**Mus musculus Cct5 (T-complex protein 1 subunit epsilon) [P80316] (entries 1 to 282 of 565)**

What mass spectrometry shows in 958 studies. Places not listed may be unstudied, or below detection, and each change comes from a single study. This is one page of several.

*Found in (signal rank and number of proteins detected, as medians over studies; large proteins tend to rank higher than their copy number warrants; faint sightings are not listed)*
- NSC-34 cells — rank 24 of 6300 (1 study)
- N9 microglia — rank 27 of 6300 (1 study)
- spermatogonia — rank 42 of 5900 (2 studies, 40 to 45)
- spermatocytes — rank 48 of 7000 (1 study)
- ML-1 cells — rank 49 of 7000 (1 study)
- gastruloids — rank 45 of 5000 (1 study)
- E0771 cells — rank 51 of 6000 (1 study)
- round spermatids — rank 56 of 6100 (2 studies, 40 to 71)
- embryo head — rank 63 of 7400 (1 study)
- B16-F10 cells — rank 63 of 7400 (1 study)
- blood progenitor cells — rank 67 of 8300 (1 study)
- head — rank 59 of 5800 (1 study)
- retinal progenitor cells — rank 55 of 4700 (1 study)
- neocortex — rank 61 of 5100 (1 study)
- lymph node T cells — rank 75 of 7000 (1 study)
- B16 cells — rank 68 of 5600 (1 study)
- somites — rank 79 of 7500 (1 study)
- LLC cells — rank 69 of 5500 (1 study)
- anterior presomitic mesoderm — rank 81 of 7500 (1 study)
- Hoxb8-FL cells — rank 49 of 2600 (1 study)
- spinal cord stem cell cultures — rank 70 of 4900 (1 study)
- cortical neurons (Mus musculus with West Nile virus) — rank 74 of 4800 (1 study)
- posterior presomitic mesoderm — rank 98 of 7400 (1 study)
- lung fibroblasts — rank 99 of 7100 (1 study)
- preCFU-E bone marrow progenitors — rank 81 of 4400 (1 study)
- Ba/F3 cells — rank 87 of 4900 (3 studies, 66 to 100)
- pancreatic cancer organoids — rank 91 of 5100 (1 study)
- CLU177 cells — rank 82 of 4100 (1 study)
- MH22a cells — rank 100 of 6300 (1 study)
- testis — rank 90 of 4800 (10 studies, middle half 77 to 150)
- reticulocytes — rank 59 of 2000 (1 study)
- LM3 cells — rank 100 of 5800 (1 study)
- Pfa1 embryonic fibroblasts — rank 62 of 1900 (1 study)
- iKras PDAC cells — rank 100 of 5100 (1 study)
- MPC3 cells — rank 72 of 2500 (1 study)
- fibroblasts — rank 120 of 6400 (2 studies, 100 to 130)
- Th17 cells — rank 98 of 4600 (2 studies, 86 to 110)
- cortical astrocytes — rank 96 of 3900 (2 studies, 55 to 140)
- preMegE bone marrow progenitors — rank 100 of 4200 (1 study)
- activated B cells — rank 140 of 7800 (2 studies, 120 to 160)
- NCU10K cells — rank 97 of 3600 (1 study)
- fetal liver HSPCs — rank 100 of 3800 (1 study)
- cardiac endothelial cells — rank 77 of 2100 (1 study)
- activated T cells — rank 80 of 2300 (1 study)
- activated splenocytes — rank 120 of 5000 (1 study)
- Th2 cells — rank 150 of 7200 (2 studies, 130 to 160)
- NIH-3T3 cells — rank 110 of 4300 (9 studies, middle half 97 to 140)
- embryonic stem cells — rank 120 of 4900 (26 studies, middle half 74 to 180)
- cortical neurons — rank 130 of 4900 (9 studies, middle half 100 to 230)
- cytotoxic T cells — rank 150 of 6600 (5 studies, 130 to 180)
- Pfa1 cells — rank 120 of 4100 (1 study)
- pluripotent stem cells — rank 160 of 7000 (1 study)
- MutuDC cells — rank 150 of 6400 (1 study)
- sperm — rank 120 of 4200 (3 studies, 71 to 190)
- kidney medullary cells — rank 130 of 4200 (1 study)
- embryonic cerebral cortex — rank 160 of 6200 (2 studies, 83 to 230)
- mIMCD-3 cells — rank 150 of 5100 (2 studies, 110 to 180)
- pericytes — rank 150 of 5000 (1 study)
- B cells — rank 170 of 6000 (3 studies, 77 to 230)
- CT26 cells — rank 100 of 2100 (1 study)
- bEnd.3 cells — rank 160 of 5300 (2 studies, 150 to 170)
- spinal cord neural stem cells — rank 160 of 5400 (1 study)
- Hoxb8 progenitor cells — rank 160 of 4800 (1 study)
- CD8+ T cells — rank 190 of 6500 (15 studies, middle half 120 to 230)
- oocytes and preimplantation embryos — rank 120 of 2600 (1 study)
- TtT/GF cells — rank 100 of 2000 (1 study)
- germinal vesicle oocytes — rank 150 of 3800 (2 studies, 120 to 180)
- spleen T cells — rank 140 of 3300 (1 study)
- bone marrow pro/pre-B cells — rank 160 of 4200 (1 study)
- small cell lung cancer cells — rank 180 of 5700 (1 study)
- lens — rank 140 of 3100 (2 studies)
- neural progenitor cells — rank 120 of 2400 (3 studies, 110 to 160)
- lens fiber cells — rank 120 of 2300 (1 study)
- LSK hematopoietic stem and progenitor cells — rank 98 of 1500 (1 study)
- pre-B cells — rank 140 of 3000 (2 studies, 84 to 190)
- lung adenocarcinoma cells — rank 190 of 5500 (1 study)
- lung tumor — rank 180 of 5000 (2 studies, 170 to 190)
- tail tendon — rank 130 of 2300 (1 study)
- CGR8 cells — rank 200 of 6000 (1 study)
- lung tumor-derived cells — rank 110 of 1800 (1 study)
- neural stem cells — rank 160 of 3600 (4 studies, 93 to 290)
- blastocyst — rank 170 of 4200 (5 studies, 100 to 620)
- BV-2 cells — rank 210 of 6000 (5 studies, 120 to 330)
- J774A.1 cells — rank 160 of 3200 (2 studies, 69 to 240)
- preosteoclasts — rank 210 of 5600 (1 study)
- neuroblastoma tumor — rank 250 of 8200 (2 studies, 220 to 290)
- T-cell blasts — rank 180 of 4100 (1 study)
- neural retina — rank 220 of 6200 (2 studies, 180 to 260)
- AML cells — rank 210 of 5600 (1 study)
- spleen B cells — rank 220 of 5900 (2 studies, 200 to 240)
- tenocytes — rank 220 of 6200 (1 study)
- cortical projection neurons — rank 110 of 1400 (1 study)
- RAW264.7 cells (Mus musculus with Streptococcus suis) — rank 150 of 2800 (1 study)
- cortico-hippocampal neurons — rank 180 of 3800 (1 study)
- ovary — rank 240 of 6900 (2 studies, 200 to 280)
- cortical cultures (Mus musculus with Human alphaherpesvirus 1) — rank 190 of 4100 (1 study)
- BMA3.1A7 cells — rank 220 of 5500 (1 study)
- C2C12 myoblasts — rank 120 of 1700 (1 study)
- bone marrow monocytes — rank 190 of 4100 (1 study)
- primary myoblasts — rank 210 of 5000 (2 studies, 170 to 260)
- intestinal organoids — rank 200 of 4600 (3 studies, 180 to 210)
- naive CD4+ T cells — rank 180 of 3500 (4 studies, 95 to 220)
- reprogrammed hepatocytes — rank 190 of 3800 (1 study)
- pulmonary artery smooth muscle cells — rank 150 of 2200 (1 study)
- hematopoietic progenitor cells — rank 250 of 6600 (1 study)
- IMG microglial cells — rank 280 of 7700 (2 studies, 220 to 340)
- immortalized macrophages — rank 180 of 3400 (2 studies, 97 to 270)
- embryonic fibroblasts — rank 220 of 4800 (26 studies, middle half 140 to 290)
- prefrontal cortex — rank 240 of 5600 (4 studies, 140 to 270)
- Y1 cells — rank 190 of 3400 (1 study)
- blood basophils — rank 200 of 3700 (1 study)
- Neuro-2a cells — rank 230 of 5200 (4 studies, 150 to 390)
- J774A.1 cells (Mus musculus with Mycobacterium smegmatis) — rank 67 of 430 (1 study)
- skin fibroblasts — rank 240 of 5400 (1 study)
- pancreatic epithelial cells — rank 240 of 5400 (1 study)
- osteoclasts — rank 190 of 3400 (1 study)
- lymph node fibroblastic reticular cells — rank 170 of 2800 (1 study)
- liver sinusoidal endothelial cells — rank 270 of 6500 (1 study)
- muscle satellite cells — rank 170 of 2700 (1 study)
- cardiac outflow tract — rank 270 of 6200 (1 study)
- thymus — rank 300 of 7800 (3 studies, 120 to 440)
- peripheral nerve — rank 190 of 2900 (1 study)
- 1-cell embryo — rank 160 of 2000 (2 studies, 130 to 180)
- 2-cell embryo — rank 150 of 1800 (2 studies, 120 to 170)
- CD4+ T cells — rank 270 of 6100 (9 studies, middle half 190 to 300)
- leukemia stem cells — rank 280 of 6100 (2 studies, 220 to 340)
- Hepa 1-6 cells — rank 280 of 6100 (2 studies, 180 to 380)
- bone marrow neutrophils — rank 230 of 4000 (3 studies, 210 to 740)
- 8-cell embryo — rank 160 of 1900 (4 studies, 97 to 490)
- cultured hippocampal neurons — rank 240 of 4400 (1 study)
- C2C12 cells — rank 280 of 6100 (2 studies, 260 to 300)
- induced regulatory T cells — rank 230 of 3800 (1 study)
- 4-cell embryo — rank 150 of 1700 (4 studies, 110 to 470)
- natural killer cells — rank 250 of 4600 (2 studies, 220 to 280)
- RAW264.7 cells — rank 230 of 3800 (6 studies, 180 to 530)
- AML12 cells — rank 240 of 4100 (3 studies, 130 to 300)
- primary neurons — rank 270 of 5000 (2 studies, 260 to 280)
- dorsal root ganglion — rank 340 of 7900 (3 studies, 120 to 400)
- embryo — rank 280 of 5400 (2 studies, 81 to 490)
- naive CD8+ T cells — rank 270 of 4700 (2 studies, 250 to 290)
- cochlea — rank 140 of 1300 (1 study)
- MEF cells — rank 290 of 5100 (1 study)
- T cells — rank 290 of 5100 (4 studies, 130 to 300)
- cortical thymic epithelial cells — rank 230 of 2900 (1 study)
- forepaw — rank 250 of 3500 (1 study)
- diaphragm — rank 340 of 6100 (1 study)
- monocytic MDSCs — rank 190 of 1900 (1 study)
- calvarial osteoblasts — rank 310 of 4800 (1 study)
- KPK cells — rank 270 of 3700 (1 study)
- 3T3-L1 adipocytes — rank 240 of 3000 (1 study)
- peritoneal exudate cells — rank 310 of 4700 (1 study)
- embryonic heart ventricle — rank 100 of 500 (1 study)
- granulosa cells — rank 260 of 3200 (1 study)
- cone photoreceptors — rank 150 of 1100 (1 study)
- type II pneumocytes — rank 180 of 1600 (1 study)
- metaphase II oocytes — rank 180 of 1600 (1 study)
- splenic CD4+ T cells — rank 190 of 1700 (1 study)
- RIL-175 cells — rank 200 of 1900 (1 study)
- distal colon — rank 360 of 6000 (1 study)
- spinal cord macrophages — rank 420 of 8400 (1 study)
- sublingual gland — rank 290 of 3900 (1 study)
- oocytes — rank 210 of 2000 (8 studies, middle half 170 to 260)
- rod photoreceptors — rank 150 of 1100 (1 study)
- cancer-associated fibroblasts — rank 350 of 5500 (1 study)
- spleen — rank 370 of 6100 (13 studies, middle half 190 to 520)
- macrophages — rank 350 of 5500 (2 studies, 220 to 490)
- lung neutrophils — rank 300 of 4000 (2 studies)
- pancreatic cancer cells — rank 410 of 7100 (1 study)
- liver endothelial cells — rank 320 of 4100 (1 study)
- bone marrow-derived macrophages — rank 300 of 3600 (13 studies, middle half 160 to 510)
- lineage-negative bone marrow cells — rank 310 of 4000 (1 study)
- hippocampal neurons — rank 420 of 7300 (2 studies, 420 to 430)
- marginal zone B cells — rank 350 of 4900 (1 study)
- thalamus — rank 360 of 5200 (2 studies, 310 to 400)
- splenic marginal zone B cells — rank 350 of 4900 (1 study)
- peritoneal mast cells — rank 340 of 4700 (1 study)
- mammary tumor cells — rank 270 of 2800 (2 studies, 75 to 460)
- γδT17 cells — rank 400 of 6100 (1 study)
- brain — rank 340 of 4400 (47 studies, middle half 280 to 500)
- morula — rank 250 of 2400 (4 studies, 130 to 480)
- midbrain — rank 370 of 5100 (1 study)
- alveolar type 2 cells — rank 320 of 3700 (1 study)
- forebrain — rank 350 of 4700 (2 studies, 320 to 380)
- cultured microglia — rank 440 of 7000 (1 study)
- proximal colon — rank 400 of 5900 (1 study)
- suprachiasmatic nucleus — rank 200 of 1500 (1 study)
- Hoxb8-derived macrophages — rank 380 of 5100 (2 studies, 360 to 390)
- muscle — rank 320 of 3500 (3 studies, 320 to 350)
- nucleus pulposus — rank 350 of 4300 (1 study)
- retina — rank 300 of 3000 (16 studies, middle half 210 to 460)
- striatum — rank 370 of 4700 (11 studies, middle half 360 to 540)
- cecum — rank 360 of 4200 (1 study)
- hippocampal CA pyramidal cell layer — rank 340 of 3800 (1 study)
- full-grown oocytes — rank 310 of 3200 (2 studies, 130 to 490)
- colon epithelial cells — rank 380 of 4700 (5 studies, 97 to 540)
- cortical cultures — rank 290 of 2700 (2 studies, 270 to 310)
- forebrain excitatory neurons — rank 380 of 4700 (1 study)
- back skin — rank 340 of 3600 (1 study)
- pancreatic islets — rank 430 of 5700 (6 studies, 89 to 550)
- alveolar macrophages — rank 360 of 4000 (1 study)
- paw skin — rank 490 of 6900 (2 studies, 350 to 630)
- corpus callosum — rank 420 of 5100 (2 studies, 390 to 440)
- olfactory bulb — rank 360 of 3600 (3 studies, 240 to 640)
- cerebral cortex — rank 400 of 4400 (16 studies, middle half 320 to 460)
- heart left ventricle — rank 320 of 2900 (7 studies, 180 to 590)
- mixed forebrain culture — rank 350 of 3300 (1 study)
- MIN6 cells — rank 460 of 5600 (2 studies, 160 to 760)
- Hoxb8-derived neutrophils — rank 380 of 3900 (1 study)
- submandibular gland — rank 380 of 3900 (1 study)
- spinal cord — rank 350 of 3300 (6 studies, 200 to 560)
- ventral tegmental area — rank 350 of 3200 (1 study)
- colon crypt stem cells — rank 250 of 1600 (1 study)
- colon — rank 360 of 3300 (12 studies, middle half 280 to 430)
- hippocampus — rank 400 of 4100 (47 studies, middle half 280 to 560)
- GT1-7 cells — rank 390 of 3700 (1 study)
- MII oocytes — rank 400 of 3800 (4 studies, 120 to 550)
- MC3T3 cells — rank 140 of 480 (1 study)
- circle of Willis — rank 410 of 4000 (1 study)
- late 2-cell embryo — rank 480 of 5200 (2 studies, 460 to 500)
- C2C12 myotubes — rank 410 of 3700 (4 studies, 240 to 590)
- hematopoietic stem cells — rank 260 of 1500 (3 studies, 120 to 420)
- colonic mucus — rank 260 of 1500 (1 study)
- forearm bone — rank 540 of 6400 (1 study)
- abscess interface (Mus musculus with Staphylococcus aureus) — rank 320 of 2200 (1 study)
- podocytes — rank 500 of 5500 (2 studies, 420 to 590)
- mini-oocytes — rank 530 of 6000 (1 study)
- brainstem — rank 480 of 5000 (2 studies, 260 to 700)
- EpH4 cells — rank 290 of 1800 (1 study)
- activated CD4+ T cells — rank 470 of 4600 (2 studies, 320 to 620)
- gastric epithelial cells — rank 460 of 4400 (1 study)
- calvaria — rank 480 of 4600 (1 study)
- bone marrow inflammatory monocytes — rank 590 of 6700 (1 study)
- dentate gyrus granule cell layer — rank 440 of 3700 (1 study)
- jejunum — rank 490 of 4500 (4 studies, 420 to 1700)
- pelvis — rank 570 of 6100 (1 study)
- kidney tubules — rank 570 of 6100 (2 studies, 540 to 600)
- hepatoma cells — rank 680 of 8600 (1 study)
- immortalized bone marrow-derived macrophages — rank 480 of 4400 (5 studies, 92 to 540)
- late 1-cell embryo — rank 540 of 5200 (2 studies, 530 to 550)
- thoracic aorta — rank 660 of 7900 (1 study)
- lung — rank 530 of 5000 (22 studies, middle half 360 to 760)
- hippocampal slice culture — rank 320 of 1800 (1 study)
- bone marrow-derived dendritic cells — rank 410 of 2900 (2 studies, 380 to 440)
- Paneth cells — rank 510 of 4600 (1 study)
- cortex — rank 380 of 2500 (5 studies, 270 to 2200)
- muscle stem cells — rank 590 of 5900 (2 studies, 460 to 710)
- motor cortex — rank 350 of 2100 (1 study)
- bone marrow stromal cells — rank 220 of 800 (1 study)
- colon absorptive progenitor cells — rank 320 of 1600 (1 study)
- hypothalamus — rank 490 of 3900 (9 studies, middle half 400 to 620)
- peritoneal macrophages — rank 640 of 6800 (1 study)
- hepatocellular carcinoma tumor — rank 260 of 1100 (1 study)
- epididymal white adipose tissue — rank 540 of 4800 (5 studies, 180 to 1100)
- glomeruli — rank 780 of 9700 (1 study)
- astrocytes — rank 650 of 6800 (2 studies, 270 to 1000)
- kidney — rank 550 of 4800 (28 studies, middle half 410 to 870)
- mast cells — rank 650 of 6600 (1 study)
- sciatic nerve — rank 600 of 5500 (6 studies, 180 to 810)
- bone marrow-derived dendritic cells (Mus musculus with Murine coronavirus) — rank 410 of 2600 (1 study)
- KP-1 cells — rank 490 of 3600 (1 study)
- kidney glomerulus — rank 770 of 8800 (1 study)
- medial prefrontal cortex — rank 400 of 2400 (1 study)
- kidney abscess (Mus musculus with Staphylococcus aureus) — rank 380 of 2100 (1 study)
- liver — rank 560 of 4500 (97 studies, middle half 420 to 760)
- rectus femoris muscle — rank 440 of 2700 (1 study)
- intestinal epithelial cells — rank 720 of 7300 (1 study)
- bone marrow — rank 440 of 2600 (5 studies, 230 to 520)
- inhibitory forebrain neurons — rank 530 of 3800 (1 study)
- dorsal root ganglion macrophages — rank 380 of 1900 (1 study)
- left atrium — rank 630 of 5300 (2 studies, 390 to 880)
- Paneth cells (Mus musculus with Salmonella enterica) — rank 590 of 4600 (1 study)
- colon tuft cells — rank 260 of 830 (1 study)
- aorta — rank 530 of 3600 (5 studies, 420 to 930)
- brain endothelial cells — rank 540 of 3700 (6 studies, 460 to 770)
- right atrium — rank 660 of 5500 (2 studies, 370 to 960)
- medial forebrain bundle — rank 340 of 1500 (1 study)
- frontal cortex — rank 590 of 4200 (3 studies, 390 to 680)
- colon (Mus musculus with Citrobacter rodentium) — rank 630 of 4700 (1 study)
- ventral mesencephalon — rank 350 of 1500 (1 study)
- colon enterocytes — rank 350 of 1500 (1 study)
- cerebellum — rank 540 of 3500 (12 studies, middle half 440 to 650)
- extensor digitorum longus muscle — rank 530 of 3400 (2 studies, 460 to 600)